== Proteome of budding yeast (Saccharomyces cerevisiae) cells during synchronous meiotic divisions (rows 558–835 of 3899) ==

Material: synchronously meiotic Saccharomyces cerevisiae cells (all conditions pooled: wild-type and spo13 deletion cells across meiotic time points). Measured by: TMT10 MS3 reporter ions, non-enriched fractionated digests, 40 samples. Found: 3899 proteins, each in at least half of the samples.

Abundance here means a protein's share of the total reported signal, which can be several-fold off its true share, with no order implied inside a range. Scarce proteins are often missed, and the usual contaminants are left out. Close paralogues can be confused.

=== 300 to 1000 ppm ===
• AAP1
• ACS2
• ADE4
• AHA1
• AIM17
• AIM2
• AIM24/YJR079W
• APD1
• ARG7
• ARO10
• ARP2
• ARP3
• ASN1
• ASN2
• ATX1
• BRO1
• CDA1
• CDA2
• CDC33
• CDC53
• CIR1
• COF1
• COX12
• CPA2
• CPR5
• CPS1
• CWP1
• DCS2
• DEF1
• DHH1
• DOT5
• ECM16
• ECM38
• EGD2
• ERP1
• ESS1
• FAA2
• FPR3
• FRA1
• FUR1
• GAS4
• GCN1
• GDE1
• GLO1
• GRX1
• GSF2
• GSH2
• GSY1
• HCH1
• HEM2
• HIM1
• HRP1
• HSP26
• HYR1
• ILV1
• IRC24
• LAP2
• LIA1
• LYS2
• MAS1
• MAS2
• MCK1
• MDY2
• MES1
• MGE1
• MGM101
• MIC19
• MPM1
• MRPL40
• MSS51
• MTC1
• MYO2
• NAM9
• NAP1
• NAT1
• NET1
• NEW1
• NHP6A
• NHP6B
• NOP56
• NOP58
• NPT1
• NQM1
• NTF2
• NTH1
• NUP57
• OSH7
• OSM1
• PAI3
• PAN1
• PBP1
• PCM1
• PDR16
• PDS5
• PDX3
• PEX11
• PHB2
• PHO81
• PRE3
• PRE6
• PRE7
• PRE8
• PRO2
• PUB1
• PUP2
• RAD52
• RBL2
• RDL1
• RET2
• RFS1
• RIM4
• RNP1
• RNR1
• RPA190
• RPL30
• RPL38
• RPO21
• RPP1A
• RPS0A
• RPS13
• RPS14B
• RPS1A
• RPS26A
• RRP5
• RRT12
• RSC8
• RSM23
• RSP5
• SAR1
• SDH3
• SEC27
• SEC4
• SEC63
• SER1
• SER33
• SEY1
• SFA1
• SIP18
• SMT3
• SNF7
• SNZ3
• SPO22
• SPT5
• SRM1
• SRP1
• SRV2
• SSP1
• TCB1
• TIM50
• TPS1
• TRP3
• TRR1
• TUM1
• TUP1
• UBP15
• UFD1
• VMA10
• VPH1
• WRS1
• XKS1
• YBR053C
• YBR085C-A
• YCK2
• YER156C
• YGR054W
• YGR266W
• YHM2
• YKR018C
• YLR287C-A, NCSL01000012.1 210924-211519 ORF Verified Protein component of the small (40S) ribosomal subunit
• YME1
• YMR027W
• YMR090W
• YNL247W
• YOL098C
• YPL113C
• YPR1
• YPR148C
• YSA1
• ZIP1

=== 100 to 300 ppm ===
• ADH5
• AFG3
• AHP1
• APE4
• ARG4
• ARO2
• ARO8
• ATG27
• ATP16
• ATP19
• CAB2
• CBP3
• CDC5
• CNM67
• COX15
• CYS3
• DDP1
• DED1
• DIS3
• DLD2
• DPL1
• ECM11
• EMC1
• ERG8
• FAR8
• FMP16
• GCV3
• GGC1
• GMC2
• GUT1
• HBT1
• HEM12
• HEM13
• HEM15
• HIS1
• HMG1
• IMD3
• LHS1
• MCY1
• MDG1
• MEK1
• MIC26
• MIS1
• MRPL10
• MTD1
• NAB2
• NFS1
• NFU1
• NIF3
• PMT1
• PMT2
• PPN1
• PSP2
• PTC7
• RCK2
• RHO1
• RIB3
• RPB2
• RPL22A
• RPS15
• RRF1
• SAC1
• SDH8
• SDS22
• SEC17
• SEC62
• SFH5
• SFM1
• SKP1
• SLA1
• SPC110
• SPC42
• SPG4
• SPO1
• SPO21
• SPT6
• SSQ1
• STU2
• SWH1
• TDA10
• THO1
• TIF4632
• TMA17
• TOM40
• TPS2
• UFD2
• UGA2
• URA5
• URA8
• VAC8
• YFR016C
• YGR250C
• YJL068C
• YJR096W
• YKR005C
• YNL115C
• YPT1
• YPT52
• YPT7